== E3 ubiquitin-protein ligase TRIM13 (Trim13), Mus musculus [Q9CYB0] ==

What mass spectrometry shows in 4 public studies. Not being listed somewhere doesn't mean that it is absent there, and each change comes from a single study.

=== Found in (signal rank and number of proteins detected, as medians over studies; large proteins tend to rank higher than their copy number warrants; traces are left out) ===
- embryonic stem cells  rank 4300 of 7200 (1 study)
- round spermatids  rank 4900 of 7000 (1 study)
- embryonic fibroblasts  rank 6000 of 8800 (1 study)

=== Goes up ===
- immortalized adult-derived mouse microglial (IMG) cells | LPS (24 h) vs untreated, in wild type cells | 1.8-fold (n=3)
- immortalized adult-derived mouse microglial (IMG) cells | LPS (24 h) vs untreated, in Kdm5b knockout cells | 1.6-fold (n=3)
- sorted male germ cells from mouse testis | early pachytene vs zygotene spermatocytes | 3.1-fold (n=3)